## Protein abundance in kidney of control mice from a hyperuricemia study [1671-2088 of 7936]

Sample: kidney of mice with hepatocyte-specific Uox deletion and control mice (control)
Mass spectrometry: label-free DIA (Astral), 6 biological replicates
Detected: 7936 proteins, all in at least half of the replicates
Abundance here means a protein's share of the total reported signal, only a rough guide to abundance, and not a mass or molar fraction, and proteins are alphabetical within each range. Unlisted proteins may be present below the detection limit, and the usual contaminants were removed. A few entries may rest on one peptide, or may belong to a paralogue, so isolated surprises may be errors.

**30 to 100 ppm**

| Gene | Accession | Protein name |
| --- | --- | --- |
| Abcb6 | Q9DC29 | ATP-binding cassette sub-family B member 6 |
| Abcb7 | Q61102 | Iron-sulfur clusters transporter ABCB7, mitochondrial |
| Abcc4 | E9Q236 | ATP-binding cassette sub-family C member 4 |
| Acin1 | Q9JIX8 | Apoptotic chromatin condensation inducer in the nucleus |
| Acot12 | Q9DBK0 | Acetyl-coenzyme A thioesterase |
| Acsf3 | Q3URE1 | Malonate--CoA ligase ACSF3, mitochondrial |
| Actr1a | P61164 | Alpha-centractin |
| Acyp1 | P56376 | Acylphosphatase-1 |
| Adam10 | O35598 | Disintegrin and metalloproteinase domain-containing protein 10 |
| Add3 | Q9QYB5 | Gamma-adducin |
| Ado | Q6PDY2 | 2-aminoethanethiol dioxygenase |
| Afg2a | Q3UMC0 | ATPase family gene 2 protein homolog A |
| Afm | O89020 | Afamin |
| Agps | Q8C0I1 | Alkyldihydroxyacetonephosphate synthase, peroxisomal |
| Ahcyl2 | Q68FL4 | Putative adenosylhomocysteinase 3 |
| Akr1b10 | G5E895 | Aldo-keto reductase family 1, member B10 (aldose reductase) |
| Akr1b7 | P21300 | Aldo-keto reductase family 1 member B7 |
| Akr1c13 | Q8VC28 | Aldo-keto reductase family 1 member C13 |
| Aldh16a1 | Q571I9 | Aldehyde dehydrogenase family 16 member A1 |
| Aldh1a7 | O35945 | Aldehyde dehydrogenase, cytosolic 1 |
| Aldh1b1 | Q9CZS1 | Aldehyde dehydrogenase X, mitochondrial |
| Ambp | Q07456 | Protein AMBP |
| Amdhd2 | Q8JZV7 | N-acetylglucosamine-6-phosphate deacetylase |
| Amn | Q99JB7 | Protein amnionless |
| Anxa3 | O35639 | Annexin A3 |
| Ap3b1 | Q9Z1T1 | AP-3 complex subunit beta-1 |
| Apex1 | P28352 | DNA repair nuclease/redox regulator APEX1 |
| Api5 | O35841 | Apoptosis inhibitor 5 |
| Arf4 | P61750 | ADP-ribosylation factor 4 |
| Arhgap17 | Q3UIA2 | Rho GTPase-activating protein 17 |
| Arl6ip5 | Q8R5J9 | PRA1 family protein 3 |
| Armc1 | Q9D7A8 | Armadillo repeat-containing protein 1 |
| Art4 | Q9CRA0 | Ecto-ADP-ribosyltransferase 4 |
| Atp11a | P98197 | Phospholipid-transporting ATPase IH |
| Atp13a1 | Q9EPE9 | Endoplasmic reticulum transmembrane helix translocase |
| Aup1 | P70295 | Lipid droplet-regulating VLDL assembly factor AUP1 |
| B2m | P01887 | Beta-2-microglobulin |
| Bcl2l13 | P59017 | Bcl-2-like protein 13 |
| Bid | P70444 | BH3-interacting domain death agonist |
| Ca12 | Q8CI85 | Carbonic anhydrase 12 |
| Cadm4 | Q8R464 | Cell adhesion molecule 4 |
| Calu | O35887 | Calumenin |
| Capn1 | O35350 | Calpain-1 catalytic subunit |
| Capn8 | Q91VA3 | Calpain-8 |
| Cask | O70589 | Peripheral plasma membrane protein CASK |
| Cavin2 | Q63918 | Caveolae-associated protein 2 |
| Cbr3 | Q8K354 | Carbonyl reductase [NADPH] 3 |
| Cd200 | O54901 | OX-2 membrane glycoprotein |
| Cd36 | Q08857 | Platelet glycoprotein 4 |
| Cd9 | P40240 | CD9 antigen |
| Cdc37 | Q61081 | Hsp90 co-chaperone Cdc37 |
| Cdk5 | P49615 | Cyclin-dependent kinase 5 |
| Cgnl1 | Q6AW69 | Cingulin-like protein 1 |
| Clcn7 | O70496 | H(+)/Cl(-) exchange transporter 7 |
| Cldn19 | Q9ET38 | Claudin-19 |
| Clpb | Q60649 | Mitochondrial disaggregase |
| Cmpk2 | Q3U5Q7 | UMP-CMP kinase 2, mitochondrial |
| Cmtm4 | Q8CJ61 | CKLF-like MARVEL transmembrane domain-containing protein 4 |
| Cnn3 | Q9DAW9 | Calponin-3 |
| Coa7 | Q921H9 | Cytochrome c oxidase assembly factor 7 |
| Cops2 | P61202 | COP9 signalosome complex subunit 2 |
| Cops3 | O88543 | COP9 signalosome complex subunit 3 |
| Cops7a | Q9CZ04 | COP9 signalosome complex subunit 7a |
| Cops8 | Q8VBV7 | COP9 signalosome complex subunit 8 |
| Copz1 | P61924 | Coatomer subunit zeta-1 |
| Coq4 | Q8BGB8 | Ubiquinone biosynthesis protein COQ4 homolog, mitochondrial |
| Coro1a | O89053 | Coronin-1A |
| Coro7 | Q9D2V7 | Coronin-7 |
| Cox15 | Q8BJ03 | Heme A synthase COX15 |
| Cpm | Q80V42 | Carboxypeptidase M |
| Cpt1b | Q924X2 | Carnitine O-palmitoyltransferase 1, muscle isoform |
| Cr1l | Q64735 | Complement component receptor 1-like protein |
| Crk | Q64010 | Adapter molecule crk |
| Crkl | P47941 | Crk-like protein |
| Csde1 | Q91W50 | Cold shock domain-containing protein E1 |
| Cse1l | Q9ERK4 | Exportin-2 |
| Csnk2a1 | Q60737 | Casein kinase II subunit alpha |
| Cst3 | P21460 | Cystatin-C |
| Ctss | O70370 | Cathepsin S |
| Cyp2d22 | Q91W87 | Cytochrome P450 |
| Cystm1 | Q8K353 | Cysteine-rich and transmembrane domain-containing protein 1 |
| Dad1 | P61804 | Dolichyl-diphosphooligosaccharide--protein glycosyltransferase subunit DAD1 |
| Dap3 | Q9ER88 | Small ribosomal subunit protein mS29 |
| Dbnl | Q62418 | Drebrin-like protein |
| Ddost | O54734 | Dolichyl-diphosphooligosaccharide--protein glycosyltransferase 48 kDa subunit |
| Ddx17 | Q501J6 | Probable ATP-dependent RNA helicase DDX17 |
| Des | P31001 | Desmin |
| Dhrs7b | Q99J47 | Dehydrogenase/reductase SDR family member 7B |
| Dhtkd1 | A2ATU0 | 2-oxoadipate dehydrogenase complex component E1 |
| Dmac1 | Q9CQ00 | Distal membrane-arm assembly complex protein 1 |
| Dmxl1 | Q6PNC0 | DmX-like protein 1 |
| Dnah5 | Q8VHE6 | Dynein axonemal heavy chain 5 |
| Dnaja3 | Q99M87 | DnaJ homolog subfamily A member 3, mitochondrial |
| Dnm1l | Q8K1M6 | Dynamin-1-like protein |
| Dock1 | Q8BUR4 | Dedicator of cytokinesis protein 1 |
| Dpp3 | Q99KK7 | Dipeptidyl peptidase 3 |
| Dpy30 | Q99LT0 | Protein dpy-30 homolog |
| Dusp3 | Q9D7X3 | Dual specificity protein phosphatase 3 |
| Ears2 | Q9CXJ1 | Nondiscriminating glutamyl-tRNA synthetase EARS2, mitochondrial |
| Ebp | P70245 | 3-beta-hydroxysteroid-Delta(8),Delta(7)-isomerase |
| Echdc1 | Q9D9V3 | Ethylmalonyl-CoA decarboxylase |
| Edf1 | Q9JMG1 | Endothelial differentiation-related factor 1 |
| Eea1 | Q8BL66 | Early endosome antigen 1 |
| Eif2s1 | Q6ZWX6 | Eukaryotic translation initiation factor 2 subunit 1 |
| Eif3b | Q8JZQ9 | Eukaryotic translation initiation factor 3 subunit B |
| Eif3h | Q91WK2 | Eukaryotic translation initiation factor 3 subunit H |
| Eif5b | Q05D44 | Eukaryotic translation initiation factor 5B |
| Elavl1 | P70372 | ELAV-like protein 1 |
| Emc1 | Q8C7X2 | ER membrane protein complex subunit 1 |
| Emc7 | Q9EP72 | Endoplasmic reticulum membrane protein complex subunit 7 |
| Eml2 | Q7TNG5 | Echinoderm microtubule-associated protein-like 2 |
| Endog | O08600 | Endonuclease G, mitochondrial |
| Enpp2 | Q9R1E6 | Autotaxin |
| Entpd1 | P55772 | Ectonucleoside triphosphate diphosphohydrolase 1 |
| Eny2 | Q9JIX0 | Transcription and mRNA export factor ENY2 |
| Epb41l5 | Q8BGS1 | Band 4.1-like protein 5 |
| Epcam | Q99JW5 | Epithelial cell adhesion molecule |
| Epn1 | Q80VP1 | Epsin-1 |
| Erp29 | P57759 | Endoplasmic reticulum resident protein 29 |
| F11r | O88792 | Junctional adhesion molecule A |
| F2 | P19221 | Prothrombin |
| Fabp5 | Q05816 | Fatty acid-binding protein 5 |
| Faf2 | Q3TDN2 | FAS-associated factor 2 |
| FAM120A | Q6A0A9 | Constitutive coactivator of PPAR-gamma-like protein 1 |
| Fam98c | E9PYD1 | Family with sequence similarity 98, member C |
| Farsa | Q8C0C7 | Phenylalanine--tRNA ligase alpha subunit |
| Fdxr | Q61578 | NADPH:adrenodoxin oxidoreductase, mitochondrial |
| Fgf1 | P61148 | Fibroblast growth factor 1 |
| Fhl2 | O70433 | Four and a half LIM domains protein 2 |
| Flii | Q9JJ28 | Protein flightless-1 homolog |
| Fmo4 | Q8VHG0 | Dimethylaniline monooxygenase [N-oxide-forming] 4 |
| Fubp1 | Q91WJ8 | Far upstream element-binding protein 1 |
| Fundc2 | Q9D6K8 | FUN14 domain-containing protein 2 |
| Gaa | P70699 | Lysosomal alpha-glucosidase |
| Gak | Q99KY4 | Cyclin-G-associated kinase |
| Galk2 | Q68FH4 | N-acetylgalactosamine kinase |
| Galns | Q571E4 | N-acetylgalactosamine-6-sulfatase |
| Galnt11 | Q921L8 | Polypeptide N-acetylgalactosaminyltransferase 11 |
| Gars1 | Q9CZD3 | Glycine--tRNA ligase |
| Gart | Q64737 | Trifunctional purine biosynthetic protein adenosine-3 |
| Gatd1 | Q8BFQ8 | Glutamine amidotransferase-like class 1 domain-containing protein 1 |
| Gcn1 | E9PVA8 | Stalled ribosome sensor GCN1 |
| Gcnt1 | Q09324 | Beta-1,3-galactosyl-O-glycosyl-glycoprotein beta-1,6-N-acetylglucosaminyltransferase |
| Gfer | P56213 | FAD-linked sulfhydryl oxidase ALR |
| Gfus | P23591 | GDP-L-fucose synthase |
| Glmp | Q9JHJ3 | Glycosylated lysosomal membrane protein |
| Gm4952 | Q5FW57 | Glycine N-acyltransferase-like protein |
| Gm56451 | A0A338P6I9 | Predicted gene, 56451 |
| Gna11 | P21278 | Guanine nucleotide-binding protein subunit alpha-11 |
| Gpc4 | P51655 | Glypican-4 |
| Gps1 | Q99LD4 | COP9 signalosome complex subunit 1 |
| Gspt1 | Q8R050 | Eukaryotic peptide chain release factor GTP-binding subunit ERF3A |
| Gstm6 | O35660 | Glutathione S-transferase Mu 6 |
| Gtf3c4 | Q8BMQ2 | General transcription factor 3C polypeptide 4 |
| H2-D1 | P01899 | H-2 class I histocompatibility antigen, D-B alpha chain |
| H2-Q10 | P01898 | H-2 class I histocompatibility antigen, Q10 alpha chain |
| Hdgfl3 | Q9JMG7 | Hepatoma-derived growth factor-related protein 3 |
| Hexb | P20060 | Beta-hexosaminidase subunit beta |
| Hm13 | Q9D8V0 | Signal peptide peptidase |
| Hmgb3 | O54879 | High mobility group protein B3 |
| Hmgn2 | P09602 | Non-histone chromosomal protein HMG-17 |
| Hnmt | Q91VF2 | Histamine N-methyltransferase |
| Hnrnpul1 | Q8VDM6 | Heterogeneous nuclear ribonucleoprotein U-like protein 1 |
| Hscb | Q8K3A0 | Iron-sulfur cluster co-chaperone protein HscB |
| Hsd11b1 | P50172 | 11-beta-hydroxysteroid dehydrogenase 1 |
| Hsph1 | Q61699 | Heat shock protein 105 kDa |
| Htra2 | Q9JIY5 | Serine protease HTRA2, mitochondrial |
| Iars1 | Q8BU30 | Isoleucine--tRNA ligase, cytoplasmic |
| Idi1 | P58044 | Isopentenyl-diphosphate Delta-isomerase 1 |
| IGHG2 | A0A4E9G461 | IgG2 |
| Ighg3 | A0A075B5P5 | Immunoglobulin heavy constant gamma 3 |
| Ighv1-81 | A0A075B5Y4 | Immunoglobulin heavy variable 1-81 |
| IgK | A0A0F7W6M8 | Ig Kappa Light chain |
| Igkv10-96 | A0A140T8M1 | Immunoglobulin kappa variable 10-96 |
| Igkv4-70 | Q8VDD0 | Anti-MOG Z12 variable light chain |
| Igkv5-39 | A0A075B5M7 | Immunoglobulin kappa variable 5-39 |
| Igkv6-32 | A0A140T8N9 | Immunoglobulin kappa variable 6-32 |
| Ilf2 | Q9CXY6 | Interleukin enhancer-binding factor 2 |
| Ilf3 | Q9Z1X4 | Interleukin enhancer-binding factor 3 |
| Ipo5 | Q8BKC5 | Importin-5 |
| Iqgap2 | Q3UQ44 | Ras GTPase-activating-like protein IQGAP2 |
| Ist1 | Q9CX00 | IST1 homolog |
| Kars1 | Q99MN1 | Lysine--tRNA ligase |
| Kif13b | A0A286YCV9 | Kinesin family member 13B |
| Klhdc7a | A2APT9 | Kelch domain-containing protein 7A |
| Krt8 | P11679 | Keratin, type II cytoskeletal 8 |
| Kynu | Q9CXF0 | Kynureninase |
| Lad1 | P57016 | Ladinin-1 |
| Lamtor3 | O88653 | Ragulator complex protein LAMTOR3 |
| Lamtor5 | Q9D1L9 | Ragulator complex protein LAMTOR5 |
| Lancl1 | O89112 | Glutathione S-transferase LANCL1 |
| Lima1 | Q9ERG0 | LIM domain and actin-binding protein 1 |
| Lmcd1 | Q8VEE1 | LIM and cysteine-rich domains protein 1 |
| Lpl | P11152 | Lipoprotein lipase |
| Lratd2 | D3YXJ5 | LRAT domain containing 1 |
| Lrp1 | Q91ZX7 | Prolow-density lipoprotein receptor-related protein 1 |
| Lrrc47 | Q505F5 | Leucine-rich repeat-containing protein 47 |
| Lsm4 | Q9QXA5 | U6 snRNA-associated Sm-like protein LSm4 |
| Macf1 | A0A0A0MQH5 | Microtubule-actin crosslinking factor 1 |
| Macroh2a2 | Q8CCK0 | Core histone macro-H2A.2 |
| Magt1 | Q9CQY5 | Dolichyl-diphosphooligosaccharide--protein glycosyltransferase subunit MAGT1 |
| Man1b1 | A2AJ15 | Endoplasmic reticulum mannosyl-oligosaccharide 1,2-alpha-mannosidase |
| Man2a1 | P27046 | Alpha-mannosidase 2 |
| Mansc4 | Q3UU94 | MANSC domain-containing protein 4 |
| Mapk14 | P47811 | Mitogen-activated protein kinase 14 |
| Mapk15 | Q80Y86 | Mitogen-activated protein kinase 15 |
| Mapk3 | Q63844 | Mitogen-activated protein kinase 3 |
| Mapre2 | Q8R001 | Microtubule-associated protein RP/EB family member 2 |
| Mavs | Q8VCF0 | Mitochondrial antiviral-signaling protein |
| Me3 | Q8BMF3 | NADP-dependent malic enzyme, mitochondrial |
| Mesd | Q9ERE7 | LRP chaperone MESD |
| Mfsd4b5 | E9PYY6 | Major facilitator superfamily domain containing 4B5 |
| Mid2 | Q9QUS6 | Probable E3 ubiquitin-protein ligase MID2 |
| Mlkl | Q9D2Y4 | Mixed lineage kinase domain-like protein |
| Mlycd | Q99J39 | Malonyl-CoA decarboxylase, mitochondrial |
| Mocs3 | A2BDX3 | Adenylyltransferase and sulfurtransferase MOCS3 |
| Mrpl10 | Q3TBW2 | Large ribosomal subunit protein uL10m |
| Mrpl14 | Q9D1I6 | Large ribosomal subunit protein uL14m |
| Mrpl17 | Q9D8P4 | Large ribosomal subunit protein bL17m |
| Mrpl24 | Q9CQ06 | Large ribosomal subunit protein uL24m |
| Mrpl37 | Q921S7 | Large ribosomal subunit protein mL37 |
| Mrpl44 | Q9CY73 | Large ribosomal subunit protein mL44 |
| Mrpl58 | Q8R035 | Large ribosomal subunit protein mL62 |
| Mrps14 | Q9CR88 | Small ribosomal subunit protein uS14m |
| Mrps27 | Q8BK72 | Small ribosomal subunit protein mS27 |
| Mrps35 | Q8BJZ4 | Small ribosomal subunit protein mS35 |
| Mrps5 | Q99N87 | Small ribosomal subunit protein uS5m |
| Mrrf | Q9D6S7 | Ribosome-recycling factor, mitochondrial |
| Msrb2 | Q78J03 | Methionine-R-sulfoxide reductase B2, mitochondrial |
| Mtap | Q9CQ65 | S-methyl-5'-thioadenosine phosphorylase |
| Mtch1 | Q791T5 | Mitochondrial carrier homolog 1 |
| Mtfp1 | Q9CRB8 | Mitochondrial fission process protein 1 |
| Mycbp | Q9EQS3 | c-Myc-binding protein |
| Myh10 | Q61879 | Myosin-10 |
| Myo18a | Q9JMH9 | Unconventional myosin-XVIIIa |
| Myo1d | Q5SYD0 | Unconventional myosin-Id |
| Naa15 | Q80UM3 | N-alpha-acetyltransferase 15, NatA auxiliary subunit |
| Nans | Q99J77 | N-acetylneuraminate-9-phosphate synthase |
| Nap1l4 | Q78ZA7 | Nucleosome assembly protein 1-like 4 |
| Naprt | Q8CC86 | Nicotinate phosphoribosyltransferase |
| Nccrp1 | G3X9C2 | F-box only protein 50 |
| Ndrg3 | Q9QYF9 | Protein NDRG3 |
| Ndufa1 | O35683 | NADH dehydrogenase [ubiquinone] 1 alpha subcomplex subunit 1 |
| Ndufaf2 | Q59J78 | NADH dehydrogenase [ubiquinone] 1 alpha subcomplex assembly factor 2 |
| Nek7 | Q9ES74 | Serine/threonine-protein kinase Nek7 |
| Niban1 | Q3UW53 | Protein Niban 1 |
| Nptn | P97300 | Neuroplastin |
| Nsmce3 | Q9CPR8 | Non-structural maintenance of chromosomes element 3 homolog |
| Nt5c3b | Q3UFY7 | 7-methylguanosine phosphate-specific 5'-nucleotidase |
| Nt5e | Q61503 | 5'-nucleotidase |
| Nubp2 | Q9R061 | Cytosolic Fe-S cluster assembly factor NUBP2 |
| Nudt16l1 | Q8VHN8 | Tudor-interacting repair regulator protein |
| Nup205 | A0A0J9YUD5 | Nucleoporin 205 |
| Ola1 | Q9CZ30 | Obg-like ATPase 1 |
| Orm1 | Q60590 | Alpha-1-acid glycoprotein 1 |
| Oxsm | Q9D404 | 3-oxoacyl-[acyl-carrier-protein] synthase, mitochondrial |
| Pacsin3 | Q99JB8 | Protein kinase C and casein kinase II substrate protein 3 |
| Pafah1b2 | Q61206 | Platelet-activating factor acetylhydrolase IB subunit alpha2 |
| Pafah2 | Q8VDG7 | Platelet-activating factor acetylhydrolase 2, cytoplasmic |
| Pakap | O54931 | PALM2-AKAP2 fusion protein |
| Pald1 | P70261 | Paladin |
| Palm | Q9Z0P4 | Paralemmin-1 |
| Pcyt2 | Q922E4 | Ethanolamine-phosphate cytidylyltransferase |
| Pdap1 | Q3UHX2 | 28 kDa heat- and acid-stable phosphoprotein |
| Pdgfb | A0A2R8VHJ1 | Platelet derived growth factor, B polypeptide |
| Pdlim2 | Q8R1G6 | PDZ and LIM domain protein 2 |
| Pea15 | Q62048 | Astrocytic phosphoprotein PEA-15 |
| Pex11a | Q9Z211 | Peroxisomal membrane protein 11A |
| Pfkl | P12382 | ATP-dependent 6-phosphofructokinase, liver type |
| Pfkp | Q9WUA3 | ATP-dependent 6-phosphofructokinase, platelet type |
| Pgrmc2 | Q80UU9 | Membrane-associated progesterone receptor component 2 |
| Phf20l1 | Q8CCJ9 | PHD finger protein 20-like protein 1 |
| Pi4ka | E9Q3L2 | Phosphatidylinositol 4-kinase alpha |
| Plec | Q9QXS1 | Plectin |
| Plekha6 | Q7TQG1 | Pleckstrin homology domain-containing family A member 6 |
| Plscr2 | Q9DCW2 | Phospholipid scramblase 2 |
| Pmpca | Q9DC61 | Mitochondrial-processing peptidase subunit alpha |
| Pnn | O35691 | Pinin |
| Pnpla6 | Q3TRM4 | Patatin-like phospholipase domain-containing protein 6 |
| Pnpt1 | Q8K1R3 | Polyribonucleotide nucleotidyltransferase 1, mitochondrial |
| Ppat | Q8CIH9 | Amidophosphoribosyltransferase |
| Ppcs | Q8VDG5 | Phosphopantothenate--cysteine ligase |
| Ppic | P30412 | Peptidyl-prolyl cis-trans isomerase C |
| Ppm1b | P36993 | Protein phosphatase 1B |
| Ppp2r5e | Q61151 | Serine/threonine-protein phosphatase 2A 56 kDa regulatory subunit epsilon isoform |
| Ppp5c | Q60676 | Serine/threonine-protein phosphatase 5 |
| Ppp6r3 | Q922D4 | Serine/threonine-protein phosphatase 6 regulatory subunit 3 |
| Preb | Q9WUQ2 | Guanine nucleotide-exchange factor SEC12 |
| Prkaca | P05132 | cAMP-dependent protein kinase catalytic subunit alpha |
| Prkar1a | Q9DBC7 | cAMP-dependent protein kinase type I-alpha regulatory subunit |
| Psmd13 | Q9WVJ2 | 26S proteasome non-ATPase regulatory subunit 13 |
| Psmd14 | O35593 | 26S proteasome non-ATPase regulatory subunit 14 |
| Psmd5 | Q8BJY1 | 26S proteasome non-ATPase regulatory subunit 5 |
| Psme2 | P97372 | Proteasome activator complex subunit 2 |
| Ptcd3 | Q14C51 | Small ribosomal subunit protein mS39 |
| Ptma | P26350 | Prothymosin alpha |
| Ptpa | P58389 | Serine/threonine-protein phosphatase 2A activator |
| Ptprk | P35822 | Receptor-type tyrosine-protein phosphatase kappa |
| Ptrh2 | Q8R2Y8 | Peptidyl-tRNA hydrolase 2, mitochondrial |
| Pttg1ip | Q8R143 | Pituitary tumor-transforming gene 1 protein-interacting protein |
| Pygl | Q9ET01 | Glycogen phosphorylase, liver form |
| Q8VE95 | Q8VE95 | UPF0598 protein C8orf82 homolog |
| Rab21 | P35282 | Ras-related protein Rab-21 |
| Rab3gap1 | Q80UJ7 | Rab3 GTPase-activating protein catalytic subunit |
| Rab8b | P61028 | Ras-related protein Rab-8B |
| Rabep2 | Q91WG2 | Rab GTPase-binding effector protein 2 |
| Rabggta | Q9JHK4 | Geranylgeranyl transferase type-2 subunit alpha |
| Rad23a | P54726 | UV excision repair protein RAD23 homolog A |
| Ranbp1 | P34022 | Ran-specific GTPase-activating protein |
| Rap1a | P62835 | Ras-related protein Rap-1A |
| Rars1 | Q9D0I9 | Arginine--tRNA ligase, cytoplasmic |
| Rbbp7 | Q60973 | Histone-binding protein RBBP7 |
| Rbks | Q8R1Q9 | Ribokinase |
| Rbm3 | O89086 | RNA-binding protein 3 |
| Rbm47 | Q91WT8 | RNA-binding protein 47 |
| Rbpms | Q9WVB0 | RNA-binding protein with multiple splicing |
| Rcc1 | Q8VE37 | Regulator of chromosome condensation |
| Reep5 | Q60870 | Receptor expression-enhancing protein 5 |
| Rhbg | Q8BUX5 | Ammonium transporter Rh type B |
| Rhot1 | Q8BG51 | Mitochondrial Rho GTPase 1 |
| Rmdn1 | Q9DCV4 | Regulator of microtubule dynamics protein 1 |
| Rnase4 | Q9JJH1 | Ribonuclease 4 |
| Rpl29 | P47915 | Large ribosomal subunit protein eL29 |
| Rras | P10833 | Ras-related protein R-Ras |
| Rtn4ip1 | Q924D0 | NAD(P)H oxidoreductase RTN4IP1, mitochondrial |
| Ruvbl2 | Q9WTM5 | RuvB-like 2 |
| Sacm1l | Q9EP69 | Phosphatidylinositol-3-phosphatase SAC1 |
| Samhd1 | Q60710 | Deoxynucleoside triphosphate triphosphohydrolase SAMHD1 |
| Sbds | P70122 | Ribosome maturation protein SBDS |
| Scamp3 | O35609 | Secretory carrier-associated membrane protein 3 |
| Scgb1a1 | Q06318 | Uteroglobin |
| Sco1 | Q5SUC9 | Protein SCO1 homolog, mitochondrial |
| Sco2 | Q8VCL2 | Protein SCO2 homolog, mitochondrial |
| Sde2 | Q8K1J5 | Splicing regulator SDE2 |
| Sec22b | O08547 | Vesicle-trafficking protein SEC22b |
| Sec23b | Q9D662 | Protein transport protein Sec23B |
| Sec24c | G3X972 | Sec24 related gene family, member C (S. cerevisiae) |
| Septin8 | Q8CHH9 | Septin-8 |
| Serbp1 | Q9CY58 | SERPINE1 mRNA-binding protein 1 |
| Serpinb6 | Q60854 | Serpin B6 |
| Sf3b1 | Q99NB9 | Splicing factor 3B subunit 1 |
| Sf3b3 | Q921M3 | Splicing factor 3B subunit 3 |
| Sf3b6 | P59708 | Splicing factor 3B subunit 6 |
| Sgta | Q8BJU0 | Small glutamine-rich tetratricopeptide repeat-containing protein alpha |
| Sh3bgrl2 | Q8BG73 | SH3 domain-binding glutamic acid-rich-like protein 2 |
| Sik3 | Q6P4S6 | Serine/threonine-protein kinase SIK3 |
| Slc12a7 | Q9WVL3 | Solute carrier family 12 member 7 |
| Slc22a13 | Q6A4L0 | Solute carrier family 22 member 13 |
| Slc22a5 | Q9Z0E8 | Organic cation/carnitine transporter 2 |
| Slc25a22 | Q9D6M3 | Mitochondrial glutamate carrier 1 |
| Slc26a1 | P58735 | Sulfate anion transporter 1 |
| Slc35a3 | E9Q3V2 | Solute carrier family 35 (UDP-N-acetylglucosamine (UDP-GlcNAc) transporter), member 3 |
| Slc7a8 | Q9QXW9 | Large neutral amino acids transporter small subunit 2 |
| Smarcc2 | Q6PDG5 | SWI/SNF complex subunit SMARCC2 |
| Smc1a | Q9CU62 | Structural maintenance of chromosomes protein 1A |
| Snrnp70 | Q62376 | U1 small nuclear ribonucleoprotein 70 kDa |
| Snrpc | Q62241 | U1 small nuclear ribonucleoprotein C |
| Snrpd1 | P62315 | Small nuclear ribonucleoprotein Sm D1 |
| Snrpd2 | P62317 | Small nuclear ribonucleoprotein Sm D2 |
| Sntb2 | Q61235 | Beta-2-syntrophin |
| Snx27 | Q3UHD6 | Sorting nexin-27 |
| Snx9 | Q91VH2 | Sorting nexin-9 |
| Sorbs1 | Q62417 | Sorbin and SH3 domain-containing protein 1 |
| Spcs2 | Q9CYN2 | Signal peptidase complex subunit 2 |
| Srrm1 | Q52KI8 | Serine/arginine repetitive matrix protein 1 |
| Srsf7 | Q8BL97 | Serine/arginine-rich splicing factor 7 |
| Ssb | P32067 | Lupus La protein homolog |
| Stk39 | Q9Z1W9 | STE20/SPS1-related proline-alanine-rich protein kinase |
| Stx12 | Q9ER00 | Syntaxin-12 |
| Sun2 | Q8BJS4 | SUN domain-containing protein 2 |
| Tbc1d13 | Q8R3D1 | TBC1 domain family member 13 |
| Tbcb | Q9D1E6 | Tubulin-folding cofactor B |
| Tbrg4 | Q91YM4 | FAST kinase domain-containing protein 4 |
| Tgoln1 | Q62313 | Trans-Golgi network integral membrane protein 1 |
| Tln2 | Q71LX4 | Talin-2 |
| Tmed2 | Q9R0Q3 | Transmembrane emp24 domain-containing protein 2 |
| Tmem126a | Q9D8Y1 | Transmembrane protein 126A |
| Tmem19 | Q91W52 | Transmembrane protein 19 |
| Tmem30a | Q8VEK0 | Cell cycle control protein 50A |
| Tmem65 | Q4VAE3 | Transmembrane protein 65 |
| Tmlhe | Q91ZE0 | Trimethyllysine dioxygenase, mitochondrial |
| Tmtc3 | Q8BRH0 | Protein O-mannosyl-transferase TMTC3 |
| Tnfaip8 | Q921Z5 | Tumor necrosis factor alpha-induced protein 8 |
| Tom1l2 | Q5SRX1 | TOM1-like protein 2 |
| Tomm22 | Q9CPQ3 | Mitochondrial import receptor subunit TOM22 homolog |
| Tomm40 | Q9QYA2 | Mitochondrial import receptor subunit TOM40 homolog |
| Tpd52l2 | Q9CYZ2 | Tumor protein D54 |
| Tpm2 | Q6PJ18 | Tpm2 protein |
| Tra2b | P62996 | Transformer-2 protein homolog beta |
| Trappc3 | O55013 | Trafficking protein particle complex subunit 3 |
| Trim32 | Q8CH72 | E3 ubiquitin-protein ligase TRIM32 |
| Trmt112 | Q9DCG9 | Multifunctional methyltransferase subunit TRM112-like protein |
| Tsfm | Q9CZR8 | Elongation factor Ts, mitochondrial |
| Tsn | Q62348 | Translin |
| Ttc36 | Q8VBW8 | Tetratricopeptide repeat protein 36 |
| Txndc12 | Q9CQU0 | Thioredoxin domain-containing protein 12 |
| Txnrd2 | Q9JLT4 | Thioredoxin reductase 2, mitochondrial |
| U2af1 | Q9D883 | Splicing factor U2AF 35 kDa subunit |
| Ube2k | P61087 | Ubiquitin-conjugating enzyme E2 K |
| Uchl3 | Q9JKB1 | Ubiquitin carboxyl-terminal hydrolase isozyme L3 |
| Umps | P13439 | Uridine 5'-monophosphate synthase |
| Ush1c | Q9ES64 | Harmonin |
| Uso1 | Q9Z1Z0 | General vesicular transport factor p115 |
| Vamp2 | P63044 | Vesicle-associated membrane protein 2 |
| Vamp8 | O70404 | Vesicle-associated membrane protein 8 |
| Vat1 | Q62465 | Synaptic vesicle membrane protein VAT-1 homolog |
| Vill | Q91YD6 | Villin-like protein |
| Vps4a | Q8VEJ9 | Vacuolar protein sorting-associated protein 4A |
| Vps4b | P46467 | Vacuolar protein sorting-associated protein 4B |
| Vta1 | Q9CR26 | Vacuolar protein sorting-associated protein VTA1 homolog |
| Vwa5a | Q99KC8 | von Willebrand factor A domain-containing protein 5A |
| Wars1 | P32921 | Tryptophan--tRNA ligase, cytoplasmic |
| Wars2 | Q9CYK1 | Tryptophan--tRNA ligase, mitochondrial |
| Wbp2 | P97765 | WW domain-binding protein 2 |
| Xrcc6 | P23475 | X-ray repair cross-complementing protein 6 |
| Ythdf3 | Q8BYK6 | YTH domain-containing family protein 3 |
| Zdbf2 | Q5SS00 | DBF4-type zinc finger-containing protein 2 homolog |
| Zpr1 | Q62384 | Zinc finger protein ZPR1 |